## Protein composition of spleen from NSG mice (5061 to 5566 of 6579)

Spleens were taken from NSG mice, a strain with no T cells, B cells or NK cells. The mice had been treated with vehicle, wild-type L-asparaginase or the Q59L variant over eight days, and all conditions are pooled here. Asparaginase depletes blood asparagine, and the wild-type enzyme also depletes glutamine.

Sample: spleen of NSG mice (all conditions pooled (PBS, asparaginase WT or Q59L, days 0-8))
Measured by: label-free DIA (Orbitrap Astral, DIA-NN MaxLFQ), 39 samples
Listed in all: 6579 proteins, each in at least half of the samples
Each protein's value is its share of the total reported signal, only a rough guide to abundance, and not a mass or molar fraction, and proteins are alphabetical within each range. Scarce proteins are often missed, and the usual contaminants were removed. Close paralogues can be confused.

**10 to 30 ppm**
9930111J21Rik1 [Q5SVP0]
Aagab [Q8R2R3]
Aars2 [Q14CH7]
Abca7 [Q91V24]
Abcb8 [Q9CXJ4]
Abcg4 [Q91WA9]
Abhd5 [Q9DBL9]
Abl2 [Q4JIM5]
Ablim2 [Q8BL65]
Acacb [E9Q4Z2]
Acad11 [Q80XL6]
Acvr2a [P27038]
Adck1 [Q9D0L4]
Adcy9 [P51830]
Adgre4 [Q91ZE5]
Afap1l2 [Q5DTU0]
Agap2 [Q3UHD9]
Ahsa2 [Q8N9S3]
AI182371 [A2AS37]
Aida [Q8C4Q6]
Akap8l [Q9R0L7]
Akt3 [Q9WUA6]
Alg6 [Q3TAE8]
Alg8 [Q6P8H8]
Ankib1 [Q6ZPS6]
Ankrd27 [Q3UMR0]
Ankrd28 [Q505D1]
Ano1 [Q8BHY3]
Antkmt [Q501J2]
Aplf [Q9D842]
Arglu1 [Q3UL36]
Arhgap12 [Q8C0D4]
Arhgap31 [A6X8Z5]
Arhgap39 [P59281]
Arhgef18 [Q6P9R4]
Arhgef5 [E9Q7D5]
Arrdc1 [Q99KN1]
Arsk [Q9D2L1]
Asap2 [Q7SIG6]
Atad2 [Q8CDM1]
Atg2a [Q6P4T0]
Atg4b [Q8BGE6]
Atg9a [Q68FE2]
Atp13a3 [Q5XF89]
Atp1b2 [P14231]
Atp6v0a2 [P15920]
Atp7b [Q64446]
Avil [O88398]
B3galt6 [Q91Z92]
B3gat3 [P58158]
Bcor [Q8CGN4]
Bet1l [O35153]
Bltp2 [Q5SYL3]
Bms1 [Q6PGF5]
Brd2 [Q7JJ13]
C2cd2l [Q80X80]
Cadps [Q80TJ1]
Calcoco1 [Q8CGU1]
Camk1d [Q8BW96]
Camsap1 [A2AHC3]
Camsap2 [Q8C1B1]
Card11 [Q8CIS0]
Caskin2 [Q8VHK1]
Casp2 [P29594]
Casp9 [Q8C3Q9]
Cbfb [Q08024]
Ccdc186 [Q8C9S4]
Ccdc25 [Q78PG9]
Ccdc43 [Q9CR29]
Ccdc90b [Q8C3X2]
Ccdc91 [Q9D8L5]
Ccnt1 [Q9QWV9]
Cdc123 [Q8CII2]
Cdh3 [P10287]
Cdk7 [Q03147]
Cebpz [P53569]
Celsr3 [Q91ZI0]
Cenpe [Q6RT24]
Chek2 [Q9Z265]
Chst14 [Q80V53]
Chtf18 [Q8BIW9]
Ciz1 [Q8VEH2]
Cks2 [P56390]
Clec4a1 [Q80UI7]
Clec4f [P70194]
Cltb [Q6IRU5]
Cnksr3 [Q8BMA3]
Cnnm3 [Q32NY4]
Cnot2 [Q8C5L3]
Cnpy3 [Q9DAU1]
Commd6 [Q3V4B5]
Coq4 [Q8BGB8]
Cox18 [Q8VC74]
Crebbp [P45481]
Csf2rb [P26955]
Csnk1g3 [Q8C4X2]
Cstf2t [Q8C7E9]
Ctcf [Q61164]
Ctrb1 [Q9CR35]
Ctsl [P06797]
Cul7 [Q8VE73]
Cwc15 [Q9JHS9]
Cwc22 [Q8C5N3]
Cyp1b1 [Q64429]
Daglb [Q91WC9]
Dctn6 [Q9WUB4]
Dda1 [Q9D9Z5]
Ddx24 [Q9ESV0]
Dennd3 [A2RT67]
Dennd4a [E9Q8V6]
Dennd5a [Q6PAL8]
Dgkg [Q91WG7]
Dgkh [D3YXJ0]
Dhrs13 [Q5SS80]
Diaph3 [Q9Z207]
Dicer1 [Q8R418]
Dipk2a [Q3USZ8]
Dnajc17 [Q91WT4]
Dnajc30 [P59041]
Dnase1 [P49183]
DSCC1 [Q14AI0]
Dtl [Q3TLR7]
Dusp23 [Q6NT99]
Dync2h1 [Q45VK7]
Dynlrb1 [P62627]
Efnb1 [P52795]
Eif2ak4 [Q9QZ05]
Eif4e2 [Q8BMB3]
Ell [O08856]
Emb [P21995]
Enah [Q03173]
Eppk1 [Q8R0W0]
Ercc3 [P49135]
Erg [P81270]
Erg28 [Q9ERY9]
Eva1b [Q8K2Y3]
Exosc3 [Q7TQK4]
Ezh2 [Q61188]
F12 [Q80YC5]
Fahd2a [Q3TC72]
Fam168a [Q8BGZ2]
Fam20b [Q8VCS3]
Fancd2 [Q80V62]
Fars2 [Q99M01]
Fbxo38 [Q8BMI0]
Fbxo42 [Q6PDJ6]
Fbxo7 [Q3U7U3]
Fchsd2 [Q3USJ8]
Ferry3 [Q91YN0]
Fndc3b [Q6NWW9]
Frmd4b [Q920B0]
Fry [E9Q8I9]
Ftsj3 [Q9DBE9]
Fuca2 [Q99KR8]
Gab2 [Q9Z1S8]
Gas2l1 [Q8JZP9]
Gdap2 [Q9DBL2]
Gdpd1 [Q9CRY7]
Gfra2 [O08842]
Gigyf1 [Q99MR1]
Glb1l [Q8VC60]
Glcci1 [Q8K3I9]
Gmeb2 [P58929]
Gnai3 [Q9DC51]
Golt1b [Q9CR60]
Gorasp1 [Q91X51]
Gpam [Q61586]
Gpatch8 [A2A6A1]
Gpc4 [P51655]
Gpm6a [P35802]
Gstm7 [Q80W21]
Gtf2e1 [Q9D0D5]
Gtf3c2 [Q8BL74]
Gtpbp2 [Q3UJK4]
Haus7 [Q8BKT8]
Haus8 [Q99L00]
Hdac5 [Q9Z2V6]
Heatr5a [Q5PRF0]
Herc6 [F2Z461]
Hint3 [Q9CPS6]
Hlcs [Q920N2]
Hltf [Q6PCN7]
Homer1 [Q9Z2Y3]
Hrc [G5E8J6]
Hs2st1 [Q8R3H7]
Icmt [Q9EQK7]
Ids [Q08890]
Ifi203 [O35368]
Ifit2 [Q64112]
Ift22 [Q9DAI2]
Igsf3 [Q6ZQA6]
Inpp5f [Q8CDA1]
Ints14 [Q8R3P6]
Ints2 [Q80UK8]
Ipo8 [Q7TMY7]
Isy1 [Q69ZQ2]
Itpk1 [Q8BYN3]
Itpr2 [Q9Z329]
Jmy [Q9QXM1]
Kbtbd2 [G3X9X1]
Kbtbd4 [Q8R179]
Kcna1 [P16388]
Kiaa0513 [Q8R0A7]
Kin [Q8K339]
Klkb1 [P26262]
Kpna1 [Q60960]
Krr1 [Q8BGA5]
Larp1b [F6U5V1]
Lcat [P16301]
Lifr [P42703]
Lmo7 [E9PYF4]
Loxl1 [P97873]
Lpgat1 [Q91YX5]
Lpxn [Q99N69]
Lrrc1 [Q80VQ1]
Lrrc14 [Q8VC16]
Lrsam1 [Q80ZI6]
Ltbp4 [Q8K4G1]
Ly9 [Q01965]
Maged1 [Q9QYH6]
Man2a2 [Q8BRK9]
Map2 [P20357]
Map2k7 [Q8CE90]
Map3k5 [O35099]
Map7d1 [A2AJI0]
Mapk8ip3 [Q9ESN9]
Mars2 [Q499X9]
Mast3 [Q3U214]
Mau2 [Q9D2X5]
Mblac1 [Q8BWY4]
Mcrs1 [Q99L90]
Med12 [A2AGH6]
Med18 [Q9CZ82]
Med20 [Q9R0X0]
Med30 [Q9CQI9]
Med4 [Q9CQA5]
Meis1 [Q60954]
Men1 [O88559]
Mff [Q6PCP5]
Mfsd5 [Q921Y4]
Mgat5 [Q8R4G6]
Micu3 [Q9CTY5]
Mier1 [Q5UAK0]
Miga2 [Q8BK03]
Mindy2 [Q6PDI6]
Mmaa [Q8C7H1]
Mnat1 [P51949]
Mrpl11 [Q9CQF0]
Mrpl30 [Q9D7N6]
Mrpl43 [Q99N89]
Mrpl50 [Q8VDT9]
Mrps21 [P58059]
Mrps31 [Q61733]
Mtatp6 [P00848]
Mtfp1 [Q9CRB8]
Mtss1 [Q8R1S4]
Mtss2 [Q6P9S0]
Mycbp [Q9EQS3]
Mylk3 [Q3UIZ8]
Nat9 [Q3UG98]
Nbeal1 [E9PYP2]
Ncor2 [Q9WU42]
Ndc1 [Q8VCB1]
Ndc80 [Q9D0F1]
Nedd1 [P33215]
Neo1 [P97798]
Nexn [Q7TPW1]
Nfkbib [Q60778]
Nhsl2 [B1AXH1]
Nipa1 [Q8BHK1]
Nkap [Q9D0F4]
Nkapd1 [E9PUQ3]
Nop14 [Q8R3N1]
Nop16 [Q9CPT5]
Nop53 [Q8BK35]
Npr1 [P18293]
Nrap [Q80XB4]
Nrbp2 [Q91V36]
Nrf1 [Q9WU00]
Nsd3 [Q6P2L6]
Nudt12 [Q9DCN1]
Otulin [Q3UCV8]
Oxnad1 [Q8VE38]
P20040 – H-2 class II histocompatibility antigen, E-Q beta chain
Pafah2 [Q8VDG7]
Pan3 [Q640Q5]
Pard3 [Q99NH2]
Pcmtd2 [Q8BHD8]
Pcolce [Q61398]
Pdcd11 [Q6NS46]
Pde1b [Q01065]
Pde3a [Q9Z0X4]
Pex11b [Q9Z210]
Phaf1 [Q922R1]
Phax [Q9JJT9]
Phf10 [Q9D8M7]
Phf2 [Q9WTU0]
Phip [Q8VDD9]
Phka2 [Q8BWJ3]
Phkg2 [Q9DB30]
Phykpl [Q8R1K4]
Pi4k2b [Q8CBQ5]
Piezo1 [E2JF22]
Pigm [Q8C2R7]
Pigo [Q9JJI6]
Pitpnm2 [Q6ZPQ6]
Pla2g7 [Q60963]
Pld2 [P97813]
Plekha5 [E9Q6H8]
Plekho1 [Q9JIY0]
Pmm1 [O35621]
Pnpla7 [A2AJ88]
Podxl [Q9R0M4]
Poglut2 [Q9JHP7]
Polr3b [P59470]
Polr3c [Q9D483]
Pou2f1 [P25425]
Ppan [Q91YU8]
Ppm1k [Q8BXN7]
Ppp1r11 [Q8K1L5]
Ppp1r2 [Q9DCL8]
Ppp1r37 [Q8BKR5]
Ppp4r3b [Q922R5]
Prc1 [Q99K43]
Prnp [P04925]
Prodh [Q9WU79]
Prrc1 [Q3UPH1]
Prrc2b [Q7TPM1]
Prune2 [Q52KR3]
Ptcd2 [Q8R3K3]
Ptdss1 [Q99LH2]
Ptdss2 [Q9Z1X2]
Pter [Q60866]
Pum2 [Q80U58]
Pxk [Q8BX57]
Q8BGC1 – UPF0489 protein C5orf22 homolog
Qrsl1 [Q9CZN8]
R3hdm1 [E9Q9Q2]
Rab11fip1 [Q9D620]
Rab1b [Q9D1G1]
Rab2b [P59279]
Rab37 [Q9JKM7]
Rabl3 [Q9D4V7]
Ralgapa2 [A3KGS3]
Rap1gap2 [Q5SVL6]
Rarres2 [Q9DD06]
Rassf5 [Q5EBH1]
Rbm28 [Q8CGC6]
Rbm33 [Q9CXK9]
Rbm4 [Q8C7Q4]
Rbm43 [Q99J64]
Rbp1 [Q00915]
Rc3h1 [Q4VGL6]
Rcbtb2 [Q99LJ7]
Rcl1 [Q9JJT0]
Rcn2 [Q8BP92]
Rdh7 [O88451]
Rexo4 [Q6PAQ4]
Rfesd [Q8K2P6]
Rft1 [Q8C3B8]
Rgl3 [Q3UYI5]
Rgs12 [Q8CGE9]
Rgs14 [P97492]
Rilpl1 [Q9JJC6]
Rimoc1 [Q8BR90]
Riox1 [Q9JJF3]
Ror2 [Q9Z138]
Rpp38 [Q80UU2]
Rps19bp1 [Q8C6B9]
Rpusd2 [Q149F1]
Rrp8 [Q9DB85]
Rrp9 [Q91WM3]
Rrs1 [Q9CYH6]
Rtn4ip1 [Q924D0]
Rxrb [P28704]
Sap18 [O55128]
Sccpdh [Q8R127]
Scn7a [B1AYL1]
Scrn1 [Q9CZC8]
Serhl [Q9EPB5]
Setdb1 [O88974]
Sgf29 [Q9DA08]
Sgsh [Q9EQ08]
Sh3pxd2a [O89032]
Shroom3 [Q9QXN0]
Siglec12 [Q91Y57]
Slc20a2 [Q80UP8]
Slc25a17 [O70579]
Slc25a45 [Q8CFJ7]
Slc35b3 [Q922Q5]
Slc35e1 [Q8CD26]
Slc9a9 [Q8BZ00]
Slco2b1 [Q8BXB6]
Slx9 [P58468]
Smarcal1 [Q8BJL0]
Smarcd1 [Q61466]
Smim20 [D3Z7Q2]
Sms [P97355]
Smug1 [Q6P5C5]
Smyd3 [Q9CWR2]
Snapin [Q9Z266]
Sorl1 [O88307]
Sos2 [Q02384]
Sparcl1 [P70663]
Spc24 [Q9D083]
Specc1l [Q2KN98]
Spen [Q62504]
Sppl2a [Q9JJF9]
Spryd7 [Q3TFQ1]
Srbd1 [Q497V5]
Srek1 [Q8BZX4]
Steep1 [Q8VDP2]
Stk11 [Q9WTK7]
Stk17b [Q8BG48]
Stx16 [Q8BVI5]
Stx2 [Q00262]
Surf1 [P09925]
Surf6 [P70279]
Suz12 [Q80U70]
Syap1 [Q9D5V6]
Synrg [Q5SV85]
Taf4 [E9QAP7]
Taf6l [Q8R2K4]
Tbc1d8b [A3KGB4]
Tdrd3 [Q91W18]
Tecpr2 [Q3UH45]
Tex2 [Q6ZPJ0]
Tgfbr2 [Q62312]
Tgoln2 [Q62314]
Thyn1 [Q91YJ3]
Tia1 [P52912]
Tie1 [Q06806]
Tifab [Q8JZM6]
Tlk1 [Q8C0V0]
Tlr2 [Q9QUN7]
Tlr7 [P58681]
Tmed1 [Q3V009]
Tmed3 [Q78IS1]
Tmem168 [Q91VX9]
Tmem176b [Q9R1Q6]
Tmem201 [A2A8U2]
Tmem209 [Q8BRG8]
Tnik [P83510]
Tnip1 [Q9WUU8]
Tor2a [Q8R1J9]
Tox4 [Q8BU11]
Tprg1l [Q9DBS2]
Tpst2 [O88856]
Trak2 [Q6P9N8]
Trim10 [Q9WUH5]
Trio [Q0KL02]
Trmt11 [Q9CWH5]
Trmt112 [Q9DCG9]
Trmt1l [A2RSY6]
Trpc6 [Q61143]
Trpm7 [Q923J1]
Tsc1 [Q9EP53]
Tsc22d3 [Q9Z2S7]
Tsen54 [Q8C2A2]
Tsfm [Q9CZR8]
Tshz1 [Q5DTH5]
Ttc33 [Q9D6K7]
Ttc39b [Q8BYY4]
Ttc5 [Q99LG4]
Ttf2 [Q5NC05]
Tut4 [B2RX14]
Txndc15 [Q6P6J9]
Ubap1 [Q8BH48]
Ube2s [Q921J4]
Ubl3 [Q9Z2M6]
Ubl7 [Q91W67]
Ubr3 [Q5U430]
Ubtd1 [Q91WB7]
Uevld [Q3U1V6]
Uhrf1 [Q8VDF2]
Unc119 [Q9Z2R6]
Uqcc2 [Q9CQY6]
Urb1 [Q571H0]
Urgcp [Q5NCI0]
Utp14a [Q640M1]
Utp18 [Q5SSI6]
Utp20 [Q5XG71]
Vat1l [Q80TB8]
Vrk3 [Q8K3G5]
Wac [Q924H7]
Wars2 [Q9CYK1]
Washc1 [Q8VDD8]
Wdr62 [Q3U3T8]
Wdr74 [Q8VCG3]
Wdtc1 [Q80ZK9]
Wfs1 [P56695]
Wiz [O88286]
Wwc2 [Q6NXJ0]
Xiap [Q60989]
Yap1 [P46938]
Yif1a [Q91XB7]
Ythdc1 [E9Q5K9]
Ythdf2 [Q91YT7]
Zdhhc17 [Q80TN5]
Zdhhc5 [Q8VDZ4]
Zfyve16 [Q80U44]
Zmiz2 [Q8CIE2]
Zmym2 [Q9CU65]
Znf512 [Q69Z99]
Znf830 [Q8R1N0]
Znhit2 [Q9QY66]